Astacin-like metalloendopeptidase (Astl) in Mus musculus

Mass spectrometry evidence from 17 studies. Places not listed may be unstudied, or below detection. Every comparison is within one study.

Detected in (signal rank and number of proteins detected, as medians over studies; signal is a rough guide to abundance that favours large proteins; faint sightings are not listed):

- metaphase II oocytes | #59 of 1600 (1 study)
- MII oocytes | #100 of 3800 (4 studies, 48 to 340)
- oocytes | #87 of 2000 (7 studies, 49 to 3900)
- germinal vesicle oocytes | #130 of 3800 (2 studies, 53 to 200)
- full-grown oocytes | #200 of 3200 (2 studies, 150 to 260)
- oocytes and preimplantation embryos | #230 of 2600 (1 study)
- late 2-cell embryo | #740 of 5200 (2 studies, 380 to 1100)
- 4-cell embryo | #390 of 1400 (3 studies, 240 to 620)
- late 1-cell embryo | #770 of 5200 (2 studies, 330 to 1200)
- morula | #610 of 2400 (4 studies, 470 to 1100)
- 1-cell embryo | #560 of 2000 (2 studies, 250 to 860)
- 8-cell embryo | #480 of 1400 (3 studies, 280 to 610)
- 2-cell embryo | #620 of 1800 (2 studies, 240 to 1000)
- blastocyst | #1100 of 4000 (2 studies, 830 to 1300)
- mini-oocytes | #1600 of 6000 (1 study)
- ovary | #2300 of 7900 (1 study)

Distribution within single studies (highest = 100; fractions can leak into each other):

- germinal vesicle oocytes 100, metaphase II oocytes 95, 2-cell embryo 14, 4-cell embryo 13, down to blastocyst 3
- MII oocytes 100, late 2-cell embryo 25, late 1-cell embryo 23
- MII oocytes 100, late 1-cell embryo 21, late 2-cell embryo 19, 4-cell embryo 18, down to blastocyst 6

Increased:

- cycloheximide (12 h) vs untreated (12 h), in cultured early preimplantation embryos of mice: 1.7× (n=2)
- MG132 (9 h) vs untreated (9 h), in cultured early preimplantation embryos of mice: 2.6× (n=2)
- postnatal day 5 vs day 2, in oocytes isolated from mouse ovaries: 100× (n=6)
- postnatal day 10 vs day 5, in oocytes isolated from mouse ovaries: 2.4× (n=6)
- postnatal day 15 vs day 10, in oocytes isolated from mouse ovaries: 2× (n=6)

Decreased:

- 1-cell embryo vs MII oocyte, in mouse oocytes and pre-implantation embryos, zona pellucida removed: 7.5× (n=2)
- blastocyst vs full-grown oocyte, in blastocysts from C57BL/6J female x PWK/PhJ male mice, cultured in vitro from 8-cell embryos vs full-grown oocytes of C57BL/6J female mice: 2400× (n=2)
- untreated culture for 12 h vs 0 h, in cultured early preimplantation embryos of mice: 6.1× (n=2)
- late 1-cell embryos vs MII oocytes, in late 1-cell embryos of B6D2F1 mice vs metaphase II oocytes of B6D2F1 mice: 4.3× (n=2)
- late 1-cell embryo vs MII oocyte, in mouse oocytes and preimplantation embryos: 4.7× (n=3)
- 4F mini-oocytes (day 21) vs in vivo fully grown oocytes, in oocyte-like cells (mini-oocytes) induced in culture from mouse embryonic stem cells vs fully grown oocytes collected from ovaries of mice: 11× (n=3)
- 8F mini-oocytes (day 21) vs in vivo fully grown oocytes, in oocyte-like cells (mini-oocytes) induced in culture from mouse embryonic stem cells vs fully grown oocytes collected from ovaries of mice: 9.9× (n=3)